## Pre-mRNA-processing factor 19 (PRPF19), Sus scrofa [B2CCY7]

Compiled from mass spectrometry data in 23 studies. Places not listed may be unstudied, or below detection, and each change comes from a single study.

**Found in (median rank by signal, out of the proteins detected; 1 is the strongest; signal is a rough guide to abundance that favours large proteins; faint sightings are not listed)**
• pancreatic ductal organoids [rank 510 of 8300 (1 study)]
• peripheral blood mononuclear cells [rank 360 of 2800 (1 study)]
• granulosa cells [rank 430 of 3100 (1 study)]
• airway leukocytes [rank 380 of 2400 (1 study)]
• IPEC-J2 cells [rank 450 of 2000 (1 study)]
• IPEC-J2 cells (Sus scrofa with Salmonella enterica) [rank 480 of 2100 (1 study)]
• liver [rank 790 of 5600 (1 study)]
• lung [rank 730 of 4600 (1 study)]
• lung [rank 790 of 4200 (2 studies, 520 to 1100)]
• pituitary gland [rank 1000 of 6400 (1 study)]
• lung lower lobe [rank 760 of 3200 (1 study)]
• pancreas [rank 1100 of 6500 (2 studies, 540 to 1700)]
• lung upper lobe [rank 800 of 2900 (1 study)]
• glomerulus [rank 550 of 1400 (1 study)]
• longissimus dorsi muscle [rank 1200 of 5100 (1 study)]
• kidney [rank 1000 of 3300 (1 study)]
• endometrium [rank 1400 of 5100 (1 study)]
• breast [rank 890 of 2200 (1 study)]
• right atrium [rank 1400 of 5200 (1 study)]
• left atrium [rank 1500 of 5200 (1 study)]
• cerebral cortex [rank 1400 of 4600 (1 study)]
• anterior pituitary cells [rank 1700 of 6400 (1 study)]
• caudate nucleus [rank 1700 of 5100 (1 study)]
• ileum [rank 1500 of 3300 (1 study)]
• left ventricle [rank 1800 of 5000 (1 study)]
• right ventricle [rank 1900 of 5000 (1 study)]
• cecum [rank 1800 of 3500 (1 study)]
• distal colon [rank 1800 of 3200 (1 study)]
• skeletal muscle [rank 1900 of 3000 (1 study)]
• heart left ventricle [rank 2000 of 3500 (1 study)]
• duodenum [rank 2200 of 3500 (1 study)]

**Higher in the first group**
• skeletal muscle (tibialis cranialis) of 3.5-month-old pigs | Duchenne muscular dystrophy model (DMD exon 52 deletion) vs wild type | 1.5-fold (n=3)

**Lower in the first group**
• longissimus dorsi muscle of large-body Lijiang pigs | 6 months vs 0 months old, large-body Lijiang pigs | 2.3-fold (n=3)
• longissimus dorsi muscle of small-body Lijiang pigs | 6 months vs 0 months old, small-body Lijiang pigs | 1.8-fold (n=3)